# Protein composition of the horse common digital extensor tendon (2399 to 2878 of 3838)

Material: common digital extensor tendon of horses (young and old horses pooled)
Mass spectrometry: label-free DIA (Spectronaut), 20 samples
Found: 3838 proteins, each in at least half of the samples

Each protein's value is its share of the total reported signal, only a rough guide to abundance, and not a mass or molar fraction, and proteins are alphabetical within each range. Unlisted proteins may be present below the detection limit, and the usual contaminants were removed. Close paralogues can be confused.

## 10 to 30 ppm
gene name,protein
A0A3Q2GWR7,Actin gamma 1
A0A3Q2H7D9,GOLD domain-containing protein
A0A9L0R9B2,Signal peptidase complex subunit 1
A0A9L0TVP2,Proteasome activator complex subunit 3
AASS,Aminoadipate-semialdehyde synthase
ABCA9,ATP binding cassette subfamily A member 9
ABRAXAS2,"Abraxas 2, BRISC complex subunit"
ACAA1,Acetyl-CoA acyltransferase 1
ACBD3,Acyl-CoA binding domain containing 3
ACOT13,Acyl-CoA thioesterase 13
ACSL4,long-chain-fatty-acid--CoA ligase
ADGRA2,Adhesion G protein-coupled receptor A2
ADO,2-aminoethanethiol dioxygenase
ADPRH,ADP-ribosylarginine hydrolase
AGO1,Argonaute RISC component 1
AGO3,Protein argonaute-3
AGPAT2,1-acylglycerol-3-phosphate O-acyltransferase 2
AKT1,RAC-alpha serine/threonine-protein kinase
ALDH16A1,Aldehyde dehydrogenase family 16 member A1
ALDH5A1,"Succinate-semialdehyde dehydrogenase, mitochondrial"
AMACR,Alpha-methylacyl-CoA racemase
ANK1,Ankyrin 1
ANK3,Ankyrin 3
ANO10,Anoctamin
AP1S2,AP complex subunit sigma
APOC3,Apolipoprotein C-III
APOOL,MICOS complex subunit
ARFGAP2,ADP-ribosylation factor GTPase-activating protein 2
ARHGEF1,Rho guanine nucleotide exchange factor 1
ARHGEF17,Rho guanine nucleotide exchange factor 17
ARL15,ADP ribosylation factor like GTPase 15
ARMCX3,Armadillo repeat containing X-linked 3
ARMT1,Sugar phosphate phosphatase
ARRB2,Beta-arrestin-2
ARSB,Arylsulfatase B
ATAD1,Outer mitochondrial transmembrane helix translocase
ATAD3A,ATPase family AAA domain containing 3A
ATE1,Arginyl-tRNA--protein transferase 1
ATG5,Autophagy protein 5
ATP13A1,Endoplasmic reticulum transmembrane helix translocase
ATP6AP1,ATPase H+ transporting accessory protein 1
ATP6V1A,H(+)-transporting two-sector ATPase
ATP6V1C1,V-type proton ATPase subunit C
ATRN,Attractin
BABAM1,BRISC and BRCA1-A complex member 1
BABAM2,BRISC and BRCA1-A complex member 2
BAK1,BCL2 antagonist/killer 1
BAX,"BCL2 associated X, apoptosis regulator"
BCAP29,B-cell receptor-associated protein
BCAT1,Branched-chain-amino-acid aminotransferase
BLOC1S1,Biogenesis of lysosome-related organelles complex 1 subunit 1
BPNT1,"3'(2'),5'-bisphosphate nucleotidase 1"
BPNT2,"Golgi-resident adenosine 3',5'-bisphosphate 3'-phosphatase"
BRCC3,Lys-63-specific deubiquitinase
BRD3,Bromodomain containing 3
BST1,ADP-ribosyl cyclase/cyclic ADP-ribose hydrolase
BUD31,Protein BUD31 homolog
C1H1orf198,Chromosome 1 C1orf198 homolog
C1QA,Complement C1q subcomponent subunit A
C1S,Complement C1s
C2H1orf50,Uncharacterized protein
CAB39,Calcium binding protein 39
CAB39L,Calcium binding protein 39 like
CALHM6,Calcium homeostasis modulator family member 6
CARMIL1,Capping protein regulator and myosin 1 linker 1
CASP3,Caspase-3
CC2D1A,Coiled-coil and C2 domain containing 1A
CCAR1,Cell division cycle and apoptosis regulator 1
CCDC124,Coiled-coil domain containing 124
CCN3,CCN family member 3
CCNY,Cyclin Y
CD200,CD200 molecule
CD276,CD276 molecule
CD302,CD302 antigen
CD74,CD74 molecule
CDK11,Protein kinase domain-containing protein
CDK4,Cyclin-dependent kinase 4
CDV3,CDV3 homolog
CETN2,Centrin 2
CGNL1,Cingulin like 1
CHD4,DNA helicase
CHID1,Chitinase domain-containing protein 1
CHMP2A,Charged multivesicular body protein 2a
CHMP4A,Charged multivesicular body protein 4A
CHMP5,Charged multivesicular body protein 5
CKAP5,Cytoskeleton associated protein 5
CLPTM1L,Lipid scramblase CLPTM1L
CNPY3,Protein canopy homolog 3
CNTN1,Contactin-1
COL4A6,Collagen type IV alpha 6 chain
COMMD2,COMM domain containing 2
COMMD4,COMM domain containing 4
COPS3,COP9 signalosome complex subunit 3
COPS5,COP9 signalosome subunit 5
COQ8A,"Atypical kinase COQ8A, mitochondrial"
COQ9,Ubiquinone biosynthesis protein
CORO2B,Coronin
CORO7,Coronin
COX6A1,Cytochrome c oxidase subunit
COX7A2,"Cytochrome c oxidase subunit 7A2, mitochondrial"
CPNE2,Copine 2
CPT1A,carnitine O-palmitoyltransferase
CRAT,Carnitine O-acetyltransferase
CRTAP,Cartilage associated protein
CSNK2A1,non-specific serine/threonine protein kinase
CSNK2B,Casein kinase II subunit beta
CSTA,Cystatin A
CSTF2,Cleavage stimulation factor subunit 2
CTDSP1,CTD small phosphatase 1
CTSA,Carboxypeptidase
CUL1,Cullin 1
CUL2,Cullin 2
CUL3,Cullin 3
CWF19L1,CWF19-like protein 1
CYB5R1,Cytochrome b5 reductase 1
CYBC1,Essential for reactive oxygen species protein
CYRIA,CYFIP-related Rac1 interactor A
CYTH3,Cytohesin 3
DBT,Dihydrolipoamide acetyltransferase component of pyruvate dehydrogenase complex
DCAF7,DDB1 and CUL4 associated factor 7
DCUN1D1,DCN1-like protein
DCXR,L-xylulose reductase
DDI2,Regulatory solute carrier protein family 1 member 1
DENND4C,DENN domain containing 4C
DHRS7B,Dehydrogenase/reductase SDR family member 7B
DIAPH2,Diaphanous related formin 2
DIP2B,Disco interacting B
DKC1,Dyskerin pseudouridine synthase 1
DNAJC3,DnaJ homolog subfamily C member 3
DOHH,Deoxyhypusine hydroxylase
DPAGT1,UDP-N-acetylglucosamine--dolichyl-phosphate N-acetylglucosaminephosphotransferase
DPP9,Dipeptidyl peptidase 9
DRAP1,DR1 associated protein 1
DRG2,Developmentally regulated GTP binding protein 2
DTD1,D-aminoacyl-tRNA deacylase
DYNC1I2,Cytoplasmic dynein 1 intermediate chain 2
EBP,cholestenol Delta-isomerase
ECM2,Extracellular matrix protein 2
EED,Protein Hikeshi
EEFSEC,"Eukaryotic elongation factor, selenocysteine-tRNA specific"
EIF3E,Eukaryotic translation initiation factor 3 subunit E
EIF4G2,Eukaryotic translation initiation factor 4 gamma 2
EIF4G3,Eukaryotic translation initiation factor 4 gamma 3
ELOC,Elongin-C
EMC2,ER membrane protein complex subunit 2
ENPP2,Ectonucleotide pyrophosphatase/phosphodiesterase 2
ENSA,Alpha-endosulfine
EPB42,Erythrocyte membrane protein band 4.2
EPDR1,Mammalian ependymin-related protein 1
EPN1,Epsin 1
EPS15,Epidermal growth factor receptor pathway substrate 15
EPS15L1,Epidermal growth factor receptor pathway substrate 15 like 1
ERLEC1,Endoplasmic reticulum lectin
ETFDH,Electron transfer flavoprotein-ubiquinone oxidoreductase
EXOC1,Exocyst complex component 1
EXOC4,Exocyst complex component Sec8
EXOC5,Exocyst complex component 5
EXOC6B,Exocyst complex component
EXOC7,Exocyst complex component 7
EXOSC4,Exosome component 4
EXOSC8,Ribosomal RNA-processing protein 43
EXOSC9,Exosome complex component RRP45
F10,Coagulation factor X
FAM120A,Family with sequence similarity 120A
FAM98A,Family with sequence similarity 98 member A
FAM98B,Family with sequence similarity 98 member B
FAP,Fibroblast activation protein alpha
FBLN7,Fibulin 7
FBXO22,FIST C-domain domain-containing protein
FBXO7,F-box protein 7
FCHO2,F-BAR domain only protein 2
FGF2,Fibroblast growth factor
FKBP14,peptidylprolyl isomerase
FMNL3,Formin like 3
FNBP1,Formin binding protein 1
FOLH1,Folate hydrolase 1
FPGT,Fucose-1-phosphate guanylyltransferase
FTO,Alpha-ketoglutarate-dependent dioxygenase FTO
FUBP3,Far upstream element binding protein 3
G3BP2,G3BP stress granule assembly factor 2
GALK2,Galactokinase 2
GATD1,Glutamine amidotransferase-like class 1 domain-containing protein 1
GCLM,GCS light chain
GFPT2,glutamine--fructose-6-phosphate transaminase (isomerizing)
GHITM,Growth hormone inducible transmembrane protein
GIT1,GIT ArfGAP 1
GLUL,Glutamine synthetase
GMPPA,Mannose-1-phosphate guanyltransferase alpha
GMPR2,GMP reductase
GOLM2,Protein GOLM2
GPD2,Glycerol-3-phosphate dehydrogenase
GPX7,Glutathione peroxidase
GRPEL1,"GrpE protein homolog 1, mitochondrial"
GSK3B,Glycogen synthase kinase-3 beta
GTF2F2,General transcription factor IIF subunit 2
GTF2I,Ral transcription factor IIi
GUCY1B1,Guanylate cyclase soluble subunit beta-1
H1-12,"H1.12 linker histone, cluster member"
HBS1L,HBS1-like protein
HDHD2,Haloacid dehalogenase-like hydrolase domain-containing protein 2
HERC4,HECT and RLD domain containing E3 ubiquitin protein ligase 4
HLA-DMA,"Major histocompatibility complex, class II, DM alpha"
HLA-DMB,"Major histocompatibility complex, class II, DM beta"
HMOX1,Heme oxygenase 1
HSPH1,Heat shock protein 105 kDa
HTATSF1,HIV-1 Tat specific factor 1
IAH1,Isoamyl acetate-hydrolyzing esterase 1 homolog
IARS2,isoleucine--tRNA ligase
ICOSLG,Ig-like domain-containing protein
IDH3G,Isocitrate dehydrogenase
IGF2R,Insulin like growth factor 2 receptor
IGFBP4,Insulin-like growth factor-binding protein 4
IKBIP,IKBKB interacting protein
IL20RB,Interleukin 20 receptor subunit beta
IL6ST,Interleukin 6 cytokine family signal transducer
IMPA2,Inositol-1-monophosphatase
IPO4,Importin 4
IQGAP2,IQ motif containing GTPase activating protein 2
IRF2BP2,Interferon regulatory factor 2 binding protein 2
IRF3,Interferon regulatory factor 3
ISCU,Iron-sulfur cluster assembly enzyme
ISG15,ISG15 ubiquitin like modifier
ITCH,E3 ubiquitin-protein ligase
ITGB2,Integrin beta
ITM2B,Integral membrane protein 2
ITPR2,"Inositol 1,4,5-trisphosphate receptor"
IWS1,"Interacts with SUPT6H, CTD assembly factor 1"
JAM2,Junctional adhesion molecule 2
JUP,Junction plakoglobin
KIF13B,Kinesin family member 13B
KLKB1,Kallikrein B1
KPNA6,Importin subunit alpha
LAMTOR1,Ragulator complex protein LAMTOR1
LAMTOR2,"Late endosomal/lysosomal adaptor, MAPK and MTOR activator 2"
LARP7,La-related protein 7
LCMT1,Leucine carboxyl methyltransferase 1
LHPP,Phospholysine phosphohistidine inorganic pyrophosphate phosphatase
LIMCH1,LIM and calponin homology domains 1
LLGL1,LLGL scribble cell polarity complex component 1
LMAN2L,"Lectin, mannose binding 2 like"
LMBRD1,Lysosomal cobalamin transport escort protein LMBD1
LOC100054260,Sodium/nucleoside cotransporter
LOC100054397,Ig-like domain-containing protein
LOC100054688,Xanthine dehydrogenase/oxidase
LOC100054696,DnaJ homolog subfamily A member 1
LOC100059927,60S ribosomal protein L7a
LOC100061454,carbonyl reductase (NADPH)
LOC100062369,Enoyl reductase (ER) domain-containing protein
LOC100064952,"Dol-P-Glc:Glc(2)Man(9)GlcNAc(2)-PP-Dol alpha-1,2-glucosyltransferase"
LOC100065387,Carcinoembryonic antigen-related cell adhesion molecule 1 isoform 4L
LOC100068317,Uncharacterized protein
LOC100146833,aldehyde oxidase
LOC111767815,Cytochrome b-c1 complex subunit 8
LOC111771128,PH domain-containing protein
LOC111772174,Uncharacterized protein
LRRC40,Leucine rich repeat containing 40
LRRFIP1,LRR binding FLII interacting protein 1
LSM14A,LSM14A mRNA processing body assembly factor
MAPK10,Stress-activated protein kinase JNK
MAPKAPK2,MAPK activated protein kinase 2
MARS1,"Methionine--tRNA ligase, cytoplasmic"
MAT1A,S-adenosylmethionine synthase
MCAT,Malonyl-CoA-acyl carrier protein transacylase
MDC1,Mediator of DNA damage checkpoint protein 1
METAP2,Methionine aminopeptidase 2
MGMT,Methylated-DNA--protein-cysteine methyltransferase
MICAL1,F-actin monooxygenase
MPI,Mannose-6-phosphate isomerase
MPZL1,Myelin protein zero like 1
MRE11,Double-strand break repair protein
MRPS16,Mitochondrial ribosomal protein S16
MRPS36,Mitochondrial ribosomal protein S36
MSRB2,Peptide-methionine (R)-S-oxide reductase
MSRB3,L-methionine (R)-S-oxide reductase
MTFR1L,Mitochondrial fission regulator
MTHFS,5-formyltetrahydrofolate cyclo-ligase
MTURN,Maturin
MXRA7,Matrix remodeling associated 7
MYBBP1A,MYB binding protein 1a
MYG1,MYG1 exonuclease
NADK2,NAD(+) kinase
NAPRT,Nicotinate phosphoribosyltransferase
NCF2,Neutrophil cytosolic factor 2
NDRG3,Protein NDRG3
NDUFA4,Cytochrome c oxidase subunit NDUFA4
NDUFA7,NADH dehydrogenase [ubiquinone] 1 alpha subcomplex subunit 7
NDUFB7,NADH dehydrogenase [ubiquinone] 1 beta subcomplex subunit 7
NECAP1,Adaptin ear-binding coat-associated protein 1
NECTIN2,Nectin cell adhesion molecule 2
NEDD4,HECT-type E3 ubiquitin transferase
NEDD4L,HECT-type E3 ubiquitin transferase
NEK7,NEK6-subfamily protein kinase
NFKB2,Nuclear factor kappa B subunit 2
NFKBIA,NF-kappa-B inhibitor alpha
NFS1,cysteine desulfurase
NIT1,Nitrilase 1
NOLC1,Nucleolar and coiled-body phosphoprotein 1
NOP56,Nucleolar protein 56
NQO2,N-ribosyldihydronicotinamide:quinone reductase 2
NRP1,Neuropilin
NSDHL,NAD(P) dependent steroid dehydrogenase-like
NT5DC1,5'-nucleotidase domain containing 1
NTAQ1,Protein N-terminal glutamine amidohydrolase
NUDCD1,NudC domain-containing protein 1
NUP107,Nuclear pore complex protein
NUP37,Nucleoporin 37
NUP43,Nucleoporin 43
NUP54,Nucleoporin 54
NUP98,Nuclear pore complex protein Nup98-Nup96
OARD1,O-acyl-ADP-ribose deacylase 1
OPTN,Optineurin
OSBPL11,Oxysterol-binding protein
OSBPL9,Oxysterol-binding protein
P3H1,procollagen-proline 3-dioxygenase
PACS1,Phosphofurin acidic cluster sorting protein 1
PALS2,"Protein associated with LIN7 2, MAGUK p55 family member"
PAMR1,Inactive serine protease PAMR1
PCCA,"Propionyl-CoA carboxylase alpha chain, mitochondrial"
PDGFRA,Platelet-derived growth factor receptor alpha
PDHX,Dihydrolipoamide acetyltransferase component of pyruvate dehydrogenase complex
PDK3,Protein-serine/threonine kinase
PDZD11,PDZ domain-containing protein 11
PEX14,Peroxisomal membrane protein PEX14
PGM3,Phosphoacetylglucosamine mutase
PHGDH,D-3-phosphoglycerate dehydrogenase
PITPNA,Phosphatidylinositol transfer protein alpha isoform
PKN2,protein kinase C
PLBD1,Phospholipase B-like
PLEKHA5,Pleckstrin homology domain containing A5
PLEKHF2,Pleckstrin homology and FYVE domain containing 2
PLEKHO2,Pleckstrin homology domain containing O2
PLXDC1,Plexin domain containing 1
PNPO,pyridoxal 5'-phosphate synthase
PODXL,Podocalyxin
POFUT2,GDP-fucose protein O-fucosyltransferase 2
POLDIP2,DNA polymerase delta interacting protein 2
POLR2C,RNA polymerase II subunit C
POLR2G,DNA-directed RNA polymerase subunit
POLR2H,"DNA-directed RNA polymerases I, II, and III subunit RPABC3"
PON2,Paraoxonase
PPFIBP1,PPFIA binding protein 1
PPIC,Peptidyl-prolyl cis-trans isomerase
PPP1R12C,Protein phosphatase 1 regulatory subunit
PPP2R5C,Serine/threonine-protein phosphatase 2A 56 kDa regulatory subunit
PPP3R1,"Protein phosphatase 3 regulatory subunit B, alpha"
PRCP,Prolylcarboxypeptidase
PRPF31,U4/U6 small nuclear ribonucleoprotein Prp31
PRPF4,Pre-mRNA processing factor 4
PRPF6,Pre-mRNA-processing factor 6
PRPF8,Pre-mRNA processing factor 8
PRPSAP1,Phosphoribosyl pyrophosphate synthetase associated protein 1
PRRC2C,Proline rich coiled-coil 2C
PSMG1,Proteasome assembly chaperone 1
PTBP2,Polypyrimidine tract binding protein 2
PTPN11,Tyrosine-protein phosphatase non-receptor type
PTPN6,Tyrosine-protein phosphatase non-receptor type
PTPRC,protein-tyrosine-phosphatase
PUS1,Pseudouridine synthase 1
QTRT1,Queuine tRNA-ribosyltransferase catalytic subunit 1
RAB11FIP5,RAB11 family interacting protein 5
RAB35,"RAB35, member RAS onco family"
RAB3D,Ras-related protein Rab-3
RAB4B,"RAB4B, member RAS oncogene family"
RAB9A,"RAB9A, member RAS onco family"
RAE1,Rae1 protein homolog
RANBP2,RAN binding protein 2
RANBP3,RAN binding protein 3
RAP1GDS1,Rap1 GTPase-GDP dissociation stimulator 1
RAP2B,Ras-related protein Rap-2
RBKS,Ribokinase
RBM17,Splicing factor 45
RBM25,RNA binding motif protein 25
RBM39,RNA binding motif protein 39
RBP2,Retinol binding protein 2
RBPJ,Recombination signal binding protein for immunoglobulin kappa J region
RCC1,Regulator of chromosome condensation 1
RCC2,Regulator of chromosome condensation 2
RDH11,NADP-retinol dehydrogenase
RENBP,N-acylglucosamine 2-epimerase
RIMOC1,RAB7A interacting MON1-CCZ1 complex subunit 1
RING1,E3 ubiquitin-protein ligase RING1
RNASET2,Ribonuclease T2
RP2,Protein XRP2
RPL34,Large ribosomal subunit protein eL34
RPL36AL,60S ribosomal protein L36a
RPL37A,60S ribosomal protein L37a
RRAS2,RAS related 2
SCARA5,Scavenger receptor class A member 5
SCLY,Selenocysteine lyase
SDC4,Syndecan
SEC24D,"SEC24 homolog D, COPII coat complex component"
SEC62,Translocation protein SEC62
SEC63,"SEC63 homolog, protein translocation regulator"
SEH1L,SEH1 like nucleoporin
SEL1L,SEL1L adaptor subunit of ERAD E3 ubiquitin ligase
SERPINB10,Serpin B10
SF3A2,Splicing factor 3a subunit 2
SF3B6,Splicing factor 3b subunit 6
SGCB,Beta-sarcoglycan
SH3D19,SH3 domain containing 19
SH3KBP1,SH3 domain containing kinase binding protein 1
SH3PXD2B,SH3 and PX domains 2B
SHC1,SHC-transforming protein 1
SIAE,Sialic acid acetylesterase
SLC25A13,Solute carrier family 25 member 13
SLIT2,Slit guidance ligand 2
SLMAP,Sarcolemma associated protein
SMAD4,Mothers against decapentaplegic homolog
SMARCA4,"SWI/SNF related, matrix associated, actin dependent regulator of chromatin, subfamily a, member 4"
SMPDL3B,Sphingomyelin phosphodiesterase acid like 3B
SMTN,Smoothelin
SNAPIN,Biogenesis of lysosome-related organelles complex 1 subunit 7
SNRNP200,U5 small nuclear ribonucleoprotein 200 kDa helicase
SNRPF,Sm protein F
SPAG9,Sperm associated antigen 9
SPARCL1,SPARC like 1
SPIN1,Spindlin 1
SRP14,Signal recognition particle 14 kDa protein
SRP54,Signal recognition particle 54 kDa protein
SRP68,Signal recognition particle subunit SRP68
STAM,Signal transducing adaptor molecule
STAMBP,STAM binding protein
STAT6,Signal transducer and activator of transcription
STMN1,Stathmin
STRN,Striatin
STXBP1,Syntaxin-binding protein 1
SUOX,sulfite oxidase
SYNGR2,Synaptogyrin
SYNJ2BP,Synaptojanin 2 binding protein
TANGO2,Transport and golgi organization 2 homolog
TAP2,ABC-type antigen peptide transporter
TBC1D13,TBC1 domain family member 13
TBC1D15,TBC1 domain family member 15
TBL1XR1,TBL1X/Y related 1
TBXAS1,Thromboxane-A synthase
TCAF2,Peptidase M60 domain-containing protein
TCERG1,Transcription elongation regulator 1
TFRC,Transferrin receptor protein 1
TGFBR2,TGF-beta receptor type-2
TGM2,Protein-glutamine gamma-glutamyltransferase 2
THUMPD3,THUMP domain containing 3
TIMM9,Mitochondrial import inner membrane translocase subunit
TIPRL,TIP41-like protein
TKFC,Triokinase/FMN cyclase
TMA7,Translation machinery-associated protein 7
TMEM126A,Transmembrane protein 126A
TOMM22,Mitochondrial import receptor subunit TOM22 homolog
TOR1A,Torsin-1A
TRA2A,Transformer 2 alpha homolog
TRAP1,TNF receptor associated protein 1
TRUB1,tRNA pseudouridine(55) synthase
TSC22D3,TSC22 domain family protein 3
TSFM,"Elongation factor Ts, mitochondrial"
TSTD3,Sulfurtransferase
TTC1,Tetratricopeptide repeat domain 1
TXLNA,Taxilin alpha
TXN2,Thioredoxin 2
U2AF1,U2 small nuclear RNA auxiliary factor 1
UBE2H,E2 ubiquitin-conjugating enzyme
UBE2Z,Ubiquitin-conjugating enzyme E2 Z
UBL4A,Ubiquitin-like protein 4A
UBXN4,UBX domain-containing protein 4
UBXN6,UBX domain protein 6
UBXN7,UBX domain protein 7
UQCRB,Cytochrome b-c1 complex subunit 7
USO1,General vesicular transport factor p115
USP39,ubiquitinyl hydrolase 1
USP4,Ubiquitin carboxyl-terminal hydrolase
VAMP5,Vesicle associated membrane protein 5
VPS26C,VPS26 endosomal protein sorting factor C
VPS33A,Vacuolar protein sorting-associated protein 33A
VPS35L,VPS35 endosomal protein-sorting factor-like
VPS37C,VPS37C subunit of ESCRT-I
VPS4A,vesicle-fusing ATPase
WASF2,Wiskott-Aldrich syndrome protein family member
WASHC1,WH2 domain-containing protein
WDFY1,WD repeat and FYVE domain containing 1
WDR44,WD repeat-containing protein 44
WIPI2,WD repeat domain phosphoinositide-interacting protein 2
YTHDF3,YTH domain-containing family protein